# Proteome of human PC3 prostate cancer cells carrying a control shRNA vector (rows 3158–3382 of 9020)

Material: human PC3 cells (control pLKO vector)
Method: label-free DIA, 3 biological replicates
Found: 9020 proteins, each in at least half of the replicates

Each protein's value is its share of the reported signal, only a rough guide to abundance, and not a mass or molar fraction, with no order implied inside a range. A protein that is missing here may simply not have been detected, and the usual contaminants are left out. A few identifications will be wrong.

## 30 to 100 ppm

| gene | accession | protein |
| --- | --- | --- |
| ABCB7 | O75027 | Iron-sulfur clusters transporter ABCB7, mitochondrial |
| ABI1 | Q8IZP0 | Abl interactor 1 |
| ABR | Q12979 | Active breakpoint cluster region-related protein |
| ABRACL | Q9P1F3 | Costars family protein ABRACL |
| ACTBL2 | Q562R1 | Beta-actin-like protein 2 |
| ACTR10 | Q9NZ32 | Actin-related protein 10 |
| ADAM17 | P78536 | Disintegrin and metalloproteinase domain-containing protein 17 |
| ADD1 | P35611 | Alpha-adducin |
| AGAP3 | Q96P47 | Arf-GAP with GTPase, ANK repeat and PH domain-containing protein 3 |
| AHR | P35869 | Aryl hydrocarbon receptor |
| ANAPC7 | Q9UJX3 | Anaphase-promoting complex subunit 7 |
| ANK3 | Q12955 | Ankyrin-3 |
| ANPEP | P15144 | Aminopeptidase N |
| ARFGEF2 | Q9Y6D5 | Brefeldin A-inhibited guanine nucleotide-exchange protein 2 |
| ARFRP1 | Q13795 | ADP-ribosylation factor-related protein 1 |
| ARID1B | Q8NFD5 | AT-rich interactive domain-containing protein 1B |
| ASAH1 | Q13510 | Acid ceramidase |
| ASH2L | Q9UBL3 | Set1/Ash2 histone methyltransferase complex subunit ASH2 |
| ATP2B4 | P23634 | Plasma membrane calcium-transporting ATPase 4 |
| ATXN2 | Q99700 | Ataxin-2 |
| BCL2L13 | Q9BXK5 | Bcl-2-like protein 13 |
| BDH1 | Q02338 | D-beta-hydroxybutyrate dehydrogenase, mitochondrial |
| BECN1 | Q14457 | Beclin-1 |
| BRAP | Q7Z569 | BRCA1-associated protein |
| CAPN5 | O15484 | Calpain-5 |
| CCNY | Q8ND76 | Cyclin-Y |
| CCT6B | Q92526 | T-complex protein 1 subunit zeta-2 |
| CD2BP2 | O95400 | CD2 antigen cytoplasmic tail-binding protein 2 |
| CDC123 | O75794 | Translation initiation factor eIF2 assembly protein |
| CDC42BPB | Q9Y5S2 | Serine/threonine-protein kinase MRCK beta |
| CDC42EP4 | Q9H3Q1 | Cdc42 effector protein 4 |
| CDK16 | Q00536 | Cyclin-dependent kinase 16 |
| CDK6 | Q00534 | Cyclin-dependent kinase 6 |
| CDKN2AIP | Q9NXV6 | CDKN2A-interacting protein |
| CGGBP1 | Q9UFW8 | CGG triplet repeat-binding protein 1 |
| CHD1L | Q86WJ1 | Chromodomain-helicase-DNA-binding protein 1-like |
| CHMP5 | Q9NZZ3 | Charged multivesicular body protein 5 |
| CLTCL1 | P53675 | Clathrin heavy chain 2 |
| CNOT3 | O75175 | CCR4-NOT transcription complex subunit 3 |
| COA6 | Q5JTJ3 | Cytochrome c oxidase assembly factor 6 homolog |
| COA7 | Q96BR5 | Cytochrome c oxidase assembly factor 7 |
| COL13A1 | Q5TAT6 | Collagen alpha-1(XIII) chain |
| COPS7B | Q9H9Q2 | COP9 signalosome complex subunit 7b |
| CPVL | Q9H3G5 | Probable serine carboxypeptidase CPVL |
| CSPG4 | Q6UVK1 | Chondroitin sulfate proteoglycan 4 |
| CUL7 | Q14999 | Cullin-7 |
| DCAF5 | Q96JK2 | DDB1- and CUL4-associated factor 5 |
| DCXR | Q7Z4W1 | L-xylulose reductase |
| DDI2 | Q5TDH0 | Protein DDI1 homolog 2 |
| DHRS7B | Q6IAN0 | Dehydrogenase/reductase SDR family member 7B |
| DIABLO | Q9NR28 | Diablo IAP-binding mitochondrial protein |
| DPP7 | Q9UHL4 | Dipeptidyl peptidase 2 |
| DST | Q03001 | Dystonin |
| DUS3L | Q96G46 | tRNA-dihydrouridine(47) synthase [NAD(P)(+)]-like |
| EBNA1BP2 | Q99848 | Probable rRNA-processing protein EBP2 |
| EDC3 | Q96F86 | Enhancer of mRNA-decapping protein 3 |
| ELAC2 | Q9BQ52 | Zinc phosphodiesterase ELAC protein 2 |
| ELP3 | Q9H9T3 | Elongator complex protein 3 |
| ENDOG | Q14249 | Endonuclease G, mitochondrial |
| EPCAM | P16422 | Epithelial cell adhesion molecule |
| EPHX2 | P34913 | Bifunctional epoxide hydrolase 2 |
| EXOC1 | Q9NV70 | Exocyst complex component 1 |
| EXOC5 | O00471 | Exocyst complex component 5 |
| EXOC6 | Q8TAG9 | Exocyst complex component 6 |
| FAM114A2 | Q9NRY5 | Protein FAM114A2 |
| FAM83H | Q6ZRV2 | Protein FAM83H |
| FBXL18 | Q96ME1 | F-box/LRR-repeat protein 18 |
| FERMT1 | Q9BQL6 | Fermitin family homolog 1 |
| FHOD1 | Q9Y613 | FH1/FH2 domain-containing protein 1 |
| FRG1 | Q14331 | Protein FRG1 |
| GABPA | Q06546 | GA-binding protein alpha chain |
| GCHFR | P30047 | GTP cyclohydrolase 1 feedback regulatory protein |
| GLMN | Q92990 | Glomulin |
| GNG2 | P59768 | Guanine nucleotide-binding protein G(I)/G(S)/G(O) subunit gamma-2 |
| GOLGA3 | Q08378 | Golgin subfamily A member 3 |
| GOLPH3L | Q9H4A5 | Golgi phosphoprotein 3-like |
| GOPC | Q9HD26 | Golgi-associated PDZ and coiled-coil motif-containing protein |
| GSKIP | Q9P0R6 | GSK3B-interacting protein |
| GTF2B | Q00403 | Transcription initiation factor IIB |
| HARS2 | P49590 | Histidine--tRNA ligase, mitochondrial |
| HEXIM2 | Q96MH2 | Protein HEXIM2 |
| HINT3 | Q9NQE9 | Adenosine 5'-monophosphoramidase HINT3 |
| HSDL1 | Q3SXM5 | Inactive hydroxysteroid dehydrogenase-like protein 1 |
| IBA57 | Q5T440 | Iron-sulfur cluster assembly factor IBA57, mitochondrial |
| IPO11 | Q9UI26 | Importin-11 |
| ISCU | Q9H1K1 | Iron-sulfur cluster assembly enzyme ISCU |
| JUNB | P17275 | Transcription factor JunB |
| KCMF1 | Q9P0J7 | E3 ubiquitin-protein ligase KCMF1 |
| KDM3B | Q7LBC6 | Lysine-specific demethylase 3B |
| KHDRBS3 | O75525 | KH domain-containing, RNA-binding, signal transduction-associated protein 3 |
| LAMA5 | O15230 | Laminin subunit alpha-5 |
| LAMB1 | P07942 | Laminin subunit beta-1 |
| LAMC2 | Q13753 | Laminin subunit gamma-2 |
| LARP4 | Q71RC2 | La-related protein 4 |
| LIG3 | P49916 | DNA ligase 3 |
| LLPH | Q9BRT6 | Protein LLP homolog |
| LRP1 | Q07954 | Prolow-density lipoprotein receptor-related protein 1 |
| LRPAP1 | P30533 | Alpha-2-macroglobulin receptor-associated protein |
| LUC7L | Q9NQ29 | Putative RNA-binding protein Luc7-like 1 |
| LYZ | P61626 | Lysozyme C |
| LZIC | Q8WZA0 | Protein LZIC |
| MAP1S | Q66K74 | Microtubule-associated protein 1S |
| MAPT | P10636 | Microtubule-associated protein tau |
| MARK2 | Q7KZI7 | Serine/threonine-protein kinase MARK2 |
| MB21D2 | Q8IYB1 | Nucleotidyltransferase MB21D2 |
| MBOAT2 | Q6ZWT7 | Membrane-bound glycerophospholipid O-acyltransferase 2 |
| MEAK7 | Q6P9B6 | MTOR-associated protein MEAK7 |
| MECP2 | P51608 | Methyl-CpG-binding protein 2 |
| MED23 | Q9ULK4 | Mediator of RNA polymerase II transcription subunit 23 |
| MET | P08581 | Hepatocyte growth factor receptor |
| METTL13 | Q8N6R0 | eEF1A lysine and N-terminal methyltransferase |
| METTL26 | Q96S19 | Methyltransferase-like 26 |
| METTL3 | Q86U44 | N(6)-adenosine-methyltransferase catalytic subunit METTL3 |
| MGME1 | Q9BQP7 | Mitochondrial genome maintenance exonuclease 1 |
| MIOS | Q9NXC5 | GATOR2 complex protein MIOS |
| MRPL50 | Q8N5N7 | Large ribosomal subunit protein mL50 |
| MRPS11 | P82912 | Small ribosomal subunit protein uS11m |
| MRPS16 | Q9Y3D3 | Small ribosomal subunit protein bS16m |
| MRPS34 | P82930 | Small ribosomal subunit protein mS34 |
| MTA1 | Q13330 | Metastasis-associated protein MTA1 |
| MTARC2 | Q969Z3 | Mitochondrial amidoxime reducing component 2 |
| MYO18A | Q92614 | Unconventional myosin-XVIIIa |
| MYO5A | Q9Y4I1 | Unconventional myosin-Va |
| MYO6 | Q9UM54 | Unconventional myosin-VI |
| MYO9B | Q13459 | Unconventional myosin-IXb |
| NADK2 | Q4G0N4 | NAD kinase 2, mitochondrial |
| NADSYN1 | Q6IA69 | Glutamine-dependent NAD(+) synthetase |
| NBAS | A2RRP1 | NBAS subunit of NRZ tethering complex |
| NCAPH | Q15003 | Condensin complex subunit 2 |
| NEK9 | Q8TD19 | Serine/threonine-protein kinase Nek9 |
| NFIB | O00712 | Nuclear factor 1 B-type |
| NIN | Q8N4C6 | Ninein |
| NKIRAS2 | Q9NYR9 | NF-kappa-B inhibitor-interacting Ras-like protein 2 |
| NLN | Q9BYT8 | Neurolysin, mitochondrial |
| NLRX1 | Q86UT6 | NLR family member X1 |
| NOP16 | Q9Y3C1 | Nucleolar protein 16 |
| ORC2 | Q13416 | Origin recognition complex subunit 2 |
| ORC3 | Q9UBD5 | Origin recognition complex subunit 3 |
| OSBPL11 | Q9BXB4 | Oxysterol-binding protein-related protein 11 |
| OSBPL9 | Q96SU4 | Oxysterol-binding protein-related protein 9 |
| PACSIN3 | Q9UKS6 | Protein kinase C and casein kinase substrate in neurons protein 3 |
| PAK4 | O96013 | Serine/threonine-protein kinase PAK 4 |
| PALLD | Q8WX93 | Palladin |
| PAXX | Q9BUH6 | Protein PAXX |
| PBRM1 | Q86U86 | Protein polybromo-1 |
| PDRG1 | Q9NUG6 | p53 and DNA damage-regulated protein 1 |
| PEX5 | P50542 | Peroxisomal targeting signal 1 receptor |
| PHPT1 | Q9NRX4 | 14 kDa phosphohistidine phosphatase |
| PI4KA | P42356 | Phosphatidylinositol 4-kinase alpha |
| PLEKHF2 | Q9H8W4 | Pleckstrin homology domain-containing family F member 2 |
| PNPLA2 | Q96AD5 | Patatin-like phospholipase domain-containing protein 2 |
| POLR1B | Q9H9Y6 | DNA-directed RNA polymerase I subunit RPA2 |
| POLR3A | O14802 | DNA-directed RNA polymerase III subunit RPC1 |
| PPIL3 | Q9H2H8 | Peptidyl-prolyl cis-trans isomerase-like 3 |
| PRMT3 | O60678 | Protein arginine N-methyltransferase 3 |
| PUS7 | Q96PZ0 | Pseudouridylate synthase 7 homolog |
| PXDN | Q92626 | Peroxidasin homolog |
| PYM1 | Q9BRP8 | Partner of Y14 and mago |
| RAB24 | Q969Q5 | Ras-related protein Rab-24 |
| RAB4A | P20338 | Ras-related protein Rab-4A |
| RABGGTA | Q92696 | Geranylgeranyl transferase type-2 subunit alpha |
| RANBP9 | Q96S59 | Ran-binding protein 9 |
| RBM19 | Q9Y4C8 | Probable RNA-binding protein 19 |
| RBM5 | P52756 | RNA-binding protein 5 |
| RCE1 | Q9Y256 | CAAX prenyl protease 2 |
| RFC1 | P35251 | Replication factor C subunit 1 |
| RFC3 | P40938 | Replication factor C subunit 3 |
| RGL2 | O15211 | Ral guanine nucleotide dissociation stimulator-like 2 |
| RGS10 | O43665 | Regulator of G-protein signaling 10 |
| RIN1 | Q13671 | Ras and Rab interactor 1 |
| RIPK1 | Q13546 | Receptor-interacting serine/threonine-protein kinase 1 |
| RPAP3 | Q9H6T3 | RNA polymerase II-associated protein 3 |
| RPE | Q96AT9 | Ribulose-phosphate 3-epimerase |
| RPIA | P49247 | Ribose-5-phosphate isomerase |
| RPRD2 | Q5VT52 | Regulation of nuclear pre-mRNA domain-containing protein 2 |
| S100A14 | Q9HCY8 | Protein S100-A14 |
| S100A8 | P05109 | Protein S100-A8 |
| SGPP1 | Q9BX95 | Sphingosine-1-phosphate phosphatase 1 |
| SH3GLB2 | Q9NR46 | Endophilin-B2 |
| SLC16A3 | O15427 | Monocarboxylate transporter 4 |
| SLC20A1 | Q8WUM9 | Sodium-dependent phosphate transporter 1 |
| SLC25A16 | P16260 | Solute carrier family 25 member 16 |
| SLC67A1 | Q96BI1 | Solute carrier family 67 member A1 |
| SLTM | Q9NWH9 | SAFB-like transcription modulator |
| SLX9 | Q9NSI2 | Ribosome biogenesis protein SLX9 homolog |
| SMAD2 | Q15796 | Mothers against decapentaplegic homolog 2 |
| SMG9 | Q9H0W8 | Nonsense-mediated mRNA decay factor SMG9 |
| SNRPF | P62306 | Small nuclear ribonucleoprotein F |
| SPATS2 | Q86XZ4 | Spermatogenesis-associated serine-rich protein 2 |
| SPIN1 | Q9Y657 | Spindlin-1 |
| SPRY4 | Q9C004 | Protein sprouty homolog 4 |
| SPRYD4 | Q8WW59 | SPRY domain-containing protein 4 |
| STAG2 | Q8N3U4 | Cohesin subunit SA-2 |
| STAM2 | O75886 | Signal transducing adapter molecule 2 |
| STEEP1 | Q9H5V9 | STING ER exit protein |
| STING1 | Q86WV6 | Stimulator of interferon genes protein |
| SYNJ2 | O15056 | Synaptojanin-2 |
| TACC1 | O75410 | Transforming acidic coiled-coil-containing protein 1 |
| TASOR | Q9UK61 | Protein TASOR |
| TAX1BP3 | O14907 | Tax1-binding protein 3 |
| TBC1D17 | Q9HA65 | TBC1 domain family member 17 |
| TBC1D24 | Q9ULP9 | TBC1 domain family member 24 |
| TBCC | Q15814 | Tubulin-specific chaperone C |
| TBCE | Q15813 | Tubulin-specific chaperone E |
| TIMMDC1 | Q9NPL8 | Complex I assembly factor TIMMDC1, mitochondrial |
| TMEM123 | Q8N131 | Porimin |
| TMEM230 | Q96A57 | Transmembrane protein 230 |
| TNFRSF10B | O14763 | Tumor necrosis factor receptor superfamily member 10B |
| TRAPPC5 | Q8IUR0 | Trafficking protein particle complex subunit 5 |
| TRAPPC9 | Q96Q05 | Trafficking protein particle complex subunit 9 |
| TTC39C | Q8N584 | Tetratricopeptide repeat protein 39C |
| TXLNG | Q9NUQ3 | Gamma-taxilin |
| UBR7 | Q8N806 | Putative E3 ubiquitin-protein ligase UBR7 |
| UBXN4 | Q92575 | UBX domain-containing protein 4 |
| UEVLD | Q8IX04 | Ubiquitin-conjugating enzyme E2 variant 3 |
| UQCRQ | O14949 | Cytochrome b-c1 complex subunit 8 |
| URI1 | O94763 | Unconventional prefoldin RPB5 interactor 1 |
| URM1 | Q9BTM9 | Ubiquitin-related modifier 1 |
| UTP6 | Q9NYH9 | U3 small nucleolar RNA-associated protein 6 homolog |
| VPS13C | Q709C8 | Intermembrane lipid transfer protein VPS13C |
| XAB2 | Q9HCS7 | Pre-mRNA-splicing factor SYF1 |
| XRN1 | Q8IZH2 | 5'-3' exoribonuclease 1 |
| YME1L1 | Q96TA2 | ATP-dependent zinc metalloprotease YME1L1 |
| ZC3H4 | Q9UPT8 | Zinc finger CCCH domain-containing protein 4 |
| ZNF622 | Q969S3 | Cytoplasmic 60S subunit biogenesis factor ZNF622 |